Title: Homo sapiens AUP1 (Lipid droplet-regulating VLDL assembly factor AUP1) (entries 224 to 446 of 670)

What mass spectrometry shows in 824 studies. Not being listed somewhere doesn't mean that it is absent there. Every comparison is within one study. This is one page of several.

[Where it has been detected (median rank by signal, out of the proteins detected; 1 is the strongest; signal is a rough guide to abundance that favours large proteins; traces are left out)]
- THP-1 cells (Homo sapiens with Semliki Forest virus) | no. 2200 of 4900 (1 study)
- EOL-1 cells | no. 2400 of 5900 (1 study)
- OE19 cells | no. 1800 of 3200 (1 study)
- A375 cells | no. 2500 of 6100 (11 studies, middle half 2300 to 3000)
- LUHMES cells | no. 2200 of 4700 (2 studies, 1700 to 2700)
- A549 cells (Homo sapiens with Simian adenovirus Y25 with Severe acute respiratory syndrome coronavirus 2) | no. 2500 of 6400 (1 study)
- BE(2)-C cells | no. 2700 of 7400 (1 study)
- HaCaT cells (Homo sapiens with Human alphaherpesvirus 1) | no. 2600 of 6600 (1 study)
- AML cells | no. 2500 of 6000 (3 studies, 1500 to 3400)
- HEK293T cells | no. 2500 of 6000 (32 studies, middle half 2000 to 2900)
- MDA-MB-468 cells | no. 2600 of 6700 (3 studies, 2400 to 3800)
- TT cells | no. 2900 of 8100 (1 study)
- diffuse intrinsic pontine glioma cells | no. 1600 of 2600 (1 study)
- Ewing sarcoma cells | no. 2800 of 7300 (1 study)
- SH-SY5Y cells | no. 2800 of 7500 (11 studies, middle half 2300 to 3200)
- astrocytes (Homo sapiens with Severe acute respiratory syndrome coronavirus 2) | no. 2400 of 5600 (1 study)
- MM.1S cells | no. 2500 of 5900 (5 studies, 2000 to 4200)
- LN-229 cells | no. 1800 of 2900 (1 study)
- LX-2 cells | no. 2800 of 7300 (2 studies, 2000 to 3600)
- colorectal cancer organoids | no. 2600 of 6300 (2 studies, 2200 to 3000)
- HepAD38 cells | no. 2200 of 4400 (1 study)
- LS180 cells | no. 3400 of 11000 (1 study)
- astrocytes (Homo sapiens with Human immunodeficiency virus 1 with Severe acute respiratory syndrome coronavirus 2) | no. 2500 of 5600 (1 study)
- intestinal epithelial cell monolayers | no. 2400 of 5500 (1 study)
- SW1710 cells | no. 1700 of 2500 (1 study)
- Ishikawa cells | no. 2700 of 6800 (1 study)
- SW480 cells | no. 2700 of 6700 (8 studies, middle half 2200 to 2900)
- MV4-11 cells | no. 2600 of 6300 (6 studies, 1600 to 3000)
- OCI cells | no. 1700 of 2600 (1 study)
- adipocytes | no. 2000 of 3700 (2 studies, 1600 to 2400)
- monocyte-derived macrophages | no. 2500 of 5800 (5 studies, 1400 to 2800)
- NCI-H1650 cells | no. 1900 of 3300 (1 study)
- RKO cells | no. 2400 of 5200 (5 studies, 1600 to 2800)
- A549 cells (Homo sapiens with Severe acute respiratory syndrome coronavirus 2) | no. 2100 of 4100 (4 studies, 1800 to 2600)
- THP-1 cells (Homo sapiens with Mycobacterium marinum) | no. 1900 of 3100 (1 study)
- embryonic stem cells | no. 2800 of 7100 (6 studies, 1900 to 5200)
- keratinocytes | no. 2100 of 4000 (5 studies, 860 to 2700)
- Caco-2 cells (Homo sapiens with Severe acute respiratory syndrome coronavirus 2) | no. 2400 of 5100 (4 studies, 1400 to 2700)
- prostate tumor orthograft (Homo sapiens with Mus musculus) | no. 1900 of 3100 (1 study)
- midbrain organoids | no. 2700 of 6300 (1 study)
- Panc-1 cells | no. 2800 of 6600 (5 studies, 2400 to 3100)
- OCI-AML3 cells | no. 2300 of 4300 (3 studies, 2000 to 2600)
- synovial membrane | no. 2900 of 7000 (1 study)
- MDA-MB-231-LM2 cells | no. 2600 of 5600 (1 study)
- SK-N-BE(2) cells (Homo sapiens with Human alphaherpesvirus 3) | no. 2600 of 5600 (1 study)
- DAOY cells | no. 2700 of 5900 (2 studies, 2500 to 2800)
- primary hepatocytes | no. 2500 of 5400 (2 studies, 2500 to 2600)
- OKF6/TERT1 cells | no. 2200 of 4100 (1 study)
- OVCAR-8 cells | no. 2800 of 6300 (2 studies, 2500 to 3100)
- tumor | no. 2700 of 6200 (1 study)
- GSC456 glioblastoma stem cells | no. 2900 of 7000 (1 study)
- hepatocyte spheroids | no. 2000 of 3400 (2 studies, 1600 to 2400)
- CD8+ CAR-T cells | no. 2800 of 6400 (1 study)
- iPSC-derived cardiomyocytes | no. 3300 of 8800 (2 studies, 3100 to 3500)
- SW620 cells | no. 2900 of 6800 (3 studies, 2700 to 3800)
- MOLM-13 cells | no. 2700 of 5800 (3 studies, 1900 to 3100)
- HCT116 cells | no. 2800 of 6500 (20 studies, middle half 2500 to 3100)
- pericytes (Homo sapiens with Human immunodeficiency virus 1 with Severe acute respiratory syndrome coronavirus 2) | no. 2800 of 6500 (1 study)
- pericytes (Homo sapiens with Severe acute respiratory syndrome coronavirus 2) | no. 2800 of 6500 (1 study)
- JHOC-5 cells | no. 2900 of 6900 (2 studies, 2600 to 3300)
- AsPC-1 cells | no. 2600 of 5300 (2 studies, 2500 to 2600)
- OPM-2 cells | no. 3200 of 8100 (1 study)
- MUTZ-3 cells | no. 2300 of 4200 (1 study)
- skin organoid epidermis | no. 3000 of 7100 (1 study)
- MDA-MB-231 cells | no. 2700 of 5700 (20 studies, middle half 2000 to 3000)
- organotypic epidermis | no. 2900 of 6700 (1 study)
- SEM cells | no. 3200 of 8100 (1 study)
- A549-hACE2 cells (Homo sapiens with Severe acute respiratory syndrome coronavirus 2) | no. 2900 of 6700 (1 study)
- SK-BR-3 cells | no. 2700 of 5700 (2 studies, 1700 to 3700)
- T2 cells | no. 2500 of 4700 (1 study)
- cultured adipocytes | no. 2800 of 6000 (1 study)
- T47D cells | no. 2800 of 5900 (3 studies, 2000 to 2900)
- GP2d cells | no. 2800 of 6200 (1 study)
- kidney | no. 2600 of 5200 (2 studies, 2500 to 2600)
- HFF-1 cells | no. 2600 of 5400 (3 studies, 2400 to 3600)
- DU145 cells | no. 2800 of 6200 (2 studies, 2000 to 3700)
- 3D bone model | no. 2100 of 3300 (1 study)
- A549-hACE2 cells | no. 3000 of 6700 (1 study)
- kidney endothelial cells | no. 3400 of 8500 (1 study)
- lung endothelial cells | no. 3400 of 8500 (1 study)
- liver endothelial cells | no. 3400 of 8400 (1 study)
- blood outgrowth endothelial cells | no. 3300 of 8300 (1 study)
- CHLA-266 cells | no. 1900 of 2700 (1 study)
- RPE1 cells | no. 2600 of 5100 (2 studies, 1900 to 3300)
- esophagus | no. 2800 of 5900 (2 studies, 2200 to 3400)
- JSQ-3 cells | no. 2100 of 3300 (1 study)
- cancer-associated fibroblasts | no. 3000 of 6700 (2 studies, 2400 to 3600)
- glioblastoma cells | no. 3000 of 6400 (5 studies, 1400 to 3900)
- liver | no. 2600 of 4900 (15 studies, middle half 2300 to 2800)
- mature monocyte-derived dendritic cells (Homo sapiens with human herpesvirus 2) | no. 2300 of 3800 (1 study)
- monocytes (Homo sapiens with Zika virus) | no. 2000 of 2800 (1 study)
- trophoblast stem cells | no. 2700 of 5200 (2 studies, 1900 to 3500)
- peripheral blood AML blasts | no. 2800 of 5500 (1 study)
- Expi293F cells | no. 2200 of 3400 (1 study)
- RPMI-8226 cells | no. 2900 of 6200 (2 studies, 2300 to 3600)
- cardiac endothelial cells | no. 3400 of 8400 (1 study)
- cholangiocytes | no. 3200 of 7500 (1 study)
- dermal fibroblasts | no. 2800 of 5700 (8 studies, middle half 2500 to 3100)
- MIA PaCa-2 cells | no. 2900 of 6100 (9 studies, middle half 2600 to 3200)
- induced pluripotent stem cells | no. 3300 of 7700 (14 studies, middle half 2900 to 3500)
- osteoblasts | no. 3200 of 7100 (1 study)
- ARPE-19 cells | no. 3100 of 6600 (2 studies, 2800 to 3300)
- CuFi-5 cells | no. 2300 of 3700 (1 study)
- aortic endothelial cells | no. 3000 of 6100 (2 studies, 2400 to 3500)
- limbal epithelial stem cells | no. 2400 of 4100 (1 study)
- HUVEC-CS cells | no. 2900 of 5900 (1 study)
- brain endothelial cells | no. 3500 of 8500 (1 study)
- dermal microvascular endothelial cells | no. 3100 of 6700 (2 studies, 2600 to 3700)
- brain organoids (Homo sapiens with Oropouche virus) | no. 2800 of 5200 (1 study)
- NCI-H1975 cells | no. 3400 of 7900 (1 study)
- platelets | no. 2200 of 3300 (2 studies, 2100 to 2300)
- colorectal adenoma | no. 2800 of 5200 (2 studies, 2500 to 3000)
- MelJuSo cells | no. 3100 of 6700 (1 study)
- mature monocyte-derived dendritic cells | no. 2400 of 3800 (1 study)
- SK-N-BE(2)-C cells | no. 2600 of 4700 (1 study)
- OCI-Ly1 cells | no. 3400 of 7900 (1 study)
- blood platelets | no. 2500 of 4100 (1 study)
- lymphoma cell lines | no. 3700 of 9100 (1 study)
- breast tumor | no. 2600 of 4700 (4 studies, 1800 to 3100)
- placental villi (Homo sapiens with Zika virus) | no. 2200 of 3200 (1 study)
- induced neurons | no. 3400 of 7600 (3 studies, 2500 to 4000)
- monocyte-derived mature dendritic cells | no. 2400 of 3900 (1 study)
- Jurkat cells | no. 3300 of 7500 (9 studies, middle half 3300 to 3700)
- pluripotent stem cells | no. 2900 of 5600 (1 study)
- HLE-B3 cells | no. 2700 of 4600 (1 study)
- HMy2.C1R cells | no. 3400 of 7700 (1 study)
- CD4+ T cells | no. 3400 of 7700 (2 studies, 1600 to 5300)
- Burkitt lymphoma tumor | no. 2700 of 4900 (1 study)
- fibroblasts (Homo sapiens with human cytomegalovirus) | no. 3200 of 6600 (1 study)
- neural stem cells | no. 3600 of 8400 (2 studies, 3000 to 4200)
- colon | no. 2600 of 4400 (3 studies, 1800 to 2700)
- patient-derived tumoroids | no. 3200 of 6600 (1 study)
- skin fibroblasts | no. 2800 of 5100 (4 studies, 2100 to 3400)
- neuroblastoma cells | no. 2400 of 3800 (1 study)
- pancreatic duct-like organoids | no. 2800 of 5200 (2 studies, 2000 to 3600)
- blood | no. 2300 of 3400 (1 study)
- monocytes | no. 2300 of 3400 (2 studies, 1900 to 2700)
- EA.hy926 cells | no. 3500 of 7900 (2 studies, 2300 to 4700)
- exocrine pancreas | no. 3000 of 5800 (2 studies, 3000 to 3100)
- mobilized peripheral blood CD34+ cells | no. 3600 of 8300 (1 study)
- pancreatic neuroendocrine neoplasm | no. 3300 of 7000 (1 study)
- BT-20 cells | no. 3600 of 8100 (1 study)
- peripheral blood mononuclear cells | no. 3100 of 6100 (4 studies, 2500 to 3800)
- HCT-15 cells | no. 2900 of 5400 (1 study)
- SK-OV-3 cells | no. 2600 of 4400 (2 studies, 2500 to 2800)
- RC-K8 cells | no. 3500 of 7800 (1 study)
- adrenal gland | no. 3300 of 6900 (2 studies, 1800 to 4900)
- brain | no. 3000 of 5500 (2 studies, 2900 to 3100)
- blood neutrophils | no. 2500 of 4000 (3 studies, 2400 to 3000)
- QBI-293 cells | no. 3400 of 7000 (1 study)
- SK-HEP-1 cells | no. 2400 of 3600 (1 study)
- lung tumor | no. 3000 of 5700 (4 studies, 2200 to 3600)
- AGS cells | no. 3000 of 5300 (3 studies, 2700 to 3100)
- JJN-3 cells | no. 3800 of 8400 (1 study)
- iPSC-derived cardiac cells | no. 3400 of 6800 (1 study)
- brain microvascular endothelial cells | no. 3000 of 5300 (3 studies, 2400 to 3200)
- prostate cancer organoids | no. 3400 of 7100 (1 study)
- T cells | no. 2800 of 4600 (2 studies, 2500 to 3100)
- neutrophils | no. 2900 of 5000 (1 study)
- LP-1 cells | no. 3700 of 8100 (1 study)
- skeletal muscle | no. 2800 of 4700 (3 studies, 2800 to 3400)
- NCI-H292 cells | no. 3200 of 6000 (1 study)
- JeKo-1 cells | no. 3100 of 5500 (1 study)
- aortic smooth muscle cells | no. 3000 of 5300 (1 study)
- MRC-5 cells (Homo sapiens with Simian adenovirus Y25 with Severe acute respiratory syndrome coronavirus 2) | no. 3200 of 5900 (1 study)
- neural progenitor cells | no. 3500 of 7300 (3 studies, 2700 to 3800)
- cervical squamous cell carcinoma cells | no. 3300 of 6300 (1 study)
- KMS-34 cells | no. 2800 of 4700 (1 study)
- TEX cells | no. 3400 of 6800 (1 study)
- myotubes | no. 2900 of 4800 (1 study)
- fibroblasts (Homo sapiens with Murine respirovirus) | no. 3600 of 7300 (1 study)
- oral squamous cell carcinoma | no. 2800 of 4600 (1 study)
- MRC-5 cells | no. 2900 of 4700 (2 studies, 2400 to 3400)
- HT-29 cells | no. 3600 of 7500 (5 studies, 1600 to 4300)
- HPNE cells | no. 3000 of 4900 (1 study)
- iPSC-derived neural cells | no. 3800 of 8300 (1 study)
- meibomian gland carcinoma cells | no. 2600 of 3800 (1 study)
- KM12C cells | no. 3500 of 6800 (1 study)
- iPSC-derived neuronal cells | no. 3700 of 7600 (1 study)
- BT-549 cells | no. 3600 of 7200 (2 studies, 2500 to 4700)
- iPSC-derived neurons | no. 3700 of 7500 (4 studies, 3300 to 4200)
- U251 cells | no. 3500 of 6600 (2 studies, 3400 to 3500)
- HPAC cells | no. 3300 of 6100 (1 study)
- medulloblastoma | no. 3700 of 7700 (2 studies, 3300 to 4200)
- prefrontal cortex | no. 3900 of 8500 (1 study)
- cortical organoids | no. 3000 of 4900 (1 study)
- NALM-6 cells | no. 3900 of 8100 (1 study)
- kidney tubulointerstitium | no. 3500 of 6800 (1 study)
- dermal lymphatic endothelial cells | no. 2900 of 4600 (1 study)
- VCaP cells | no. 3400 of 6300 (2 studies, 2400 to 4400)
- hESC-derived organoids | no. 3600 of 7200 (1 study)
- HFFF-TERT fibroblasts (Homo sapiens with Vaccinia virus) | no. 3600 of 6900 (2 studies, 3200 to 4000)
- liver metastasis | no. 3600 of 7000 (1 study)
- bronchial epithelial cells | no. 2900 of 4600 (2 studies, 2400 to 3500)
- kidney cortex | no. 3400 of 6200 (1 study)
- COR-L24 cells | no. 4000 of 8500 (1 study)
- HEK293 Flp-In cells | no. 4000 of 8400 (1 study)
- SK-N-SH cells (Homo sapiens with Severe acute respiratory syndrome coronavirus 2) | no. 3000 of 4600 (1 study)
- mesenchymal stem cells | no. 3600 of 6900 (2 studies, 3500 to 3700)
- SW1990 cells | no. 3700 of 7000 (1 study)
- BJ-5ta cells | no. 3500 of 6400 (1 study)
- NT2-D1 cells | no. 3000 of 4800 (1 study)
- T-ALL cells | no. 3800 of 7500 (1 study)
- skin | no. 3100 of 5000 (2 studies)
- retinal pigment epithelium | no. 3700 of 7100 (1 study)
- HFFF-TERT fibroblasts | no. 3600 of 6900 (2 studies, 3200 to 4100)
- mammary xenograft tumor (Homo sapiens with Mus musculus) | no. 4000 of 8100 (1 study)
- umbilical vein endothelial cells | no. 3400 of 5900 (3 studies, 1900 to 3600)
- PNT1A cells | no. 3200 of 5300 (1 study)
- heart left ventricle | no. 3600 of 6800 (2 studies, 3100 to 4100)
- CaOV3 cells | no. 3100 of 5000 (1 study)
- Capan-2 cells | no. 3100 of 4900 (1 study)
- peripheral blood leukemia cells | no. 3300 of 5600 (3 studies, 2700 to 3400)
- A375R cells | no. 3300 of 5600 (1 study)
- bronchial epithelial cells (Homo sapiens with Severe acute respiratory syndrome-related coronavirus) | no. 3300 of 5400 (1 study)
- pancreatic islets | no. 3400 of 5800 (2 studies, 2500 to 4200)
- SW1463 cells | no. 4100 of 8600 (1 study)
- N/TERT keratinocytes | no. 3000 of 4700 (1 study)
- ovarian tumor | no. 3800 of 7300 (3 studies, 2600 to 4400)
- DKFZ-BT66 cells | no. 3400 of 5700 (1 study)
- 22Rv1 cells | no. 3500 of 6000 (5 studies, 1700 to 4200)
- HFFF-TERT fibroblasts (Homo sapiens with Human betaherpesvirus 5) | no. 3800 of 7000 (2 studies, 3500 to 4000)
- CD34+ hematopoietic stem/progenitor cells | no. 3800 of 7000 (1 study)